Title: PMP34 Peroxisomal membrane protein 34, isoform A, Drosophila melanogaster

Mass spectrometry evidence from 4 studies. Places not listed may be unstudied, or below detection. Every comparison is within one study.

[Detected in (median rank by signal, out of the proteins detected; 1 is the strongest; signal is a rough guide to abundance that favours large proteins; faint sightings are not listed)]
- midgut  rank 890 of 2400 (1 study)
- larva  rank 2000 of 5100 (2 studies, 1200 to 2700)
- prepupa  rank 3000 of 6900 (1 study)
- testis  rank 3200 of 5700 (1 study)

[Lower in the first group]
- 0 h RPF vs -4 h RPF [midguts of w1118 Drosophila melanogaster animals]: 2× (n=4)